## ACTG1 (Uncharacterized protein), Canis lupus

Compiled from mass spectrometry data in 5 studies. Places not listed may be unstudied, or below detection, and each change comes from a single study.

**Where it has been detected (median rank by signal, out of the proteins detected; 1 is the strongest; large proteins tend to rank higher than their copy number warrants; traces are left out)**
* mammary tumor [#2 of 2000 (1 study)]
* endothelial colony-forming cells [#4 of 7200 (1 study)]
* MDCK cells (Canis lupus familiaris with Influenza A virus) [#3 of 1300 (1 study)]
* SI-6 cells (Canis lupus familiaris with Influenza A virus) [#5 of 1300 (1 study)]

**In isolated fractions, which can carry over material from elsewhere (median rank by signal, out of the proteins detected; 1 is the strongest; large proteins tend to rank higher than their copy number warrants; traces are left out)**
* jejunum, mucus [#1 of 3500 (1 study)]
* duodenum, mucus [#1 of 3300 (1 study)]
* ileum, mucus [#2 of 3100 (1 study)]
* cecum, mucus [#2 of 2700 (1 study)]
* proximal colon, mucus [#3 of 3200 (1 study)]
* distal colon, mucus [#4 of 3600 (1 study)]
* MDCK cells, extracellular vesicles [#2 of 570 (1 study)]